== Alanine--tRNA ligase (AARS1) in Macaca fascicularis [A0A7N9CV55] ==

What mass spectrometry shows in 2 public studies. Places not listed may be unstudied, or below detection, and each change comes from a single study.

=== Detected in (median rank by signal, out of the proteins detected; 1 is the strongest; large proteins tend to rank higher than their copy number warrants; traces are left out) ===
• spinal cord — #270 of 5200 (1 study)
• cerebral cortex — #310 of 5300 (1 study)

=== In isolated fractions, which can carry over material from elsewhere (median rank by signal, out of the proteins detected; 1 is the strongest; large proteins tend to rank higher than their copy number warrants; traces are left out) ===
• cerebral cortex, synaptosomes — #920 of 7900 (1 study)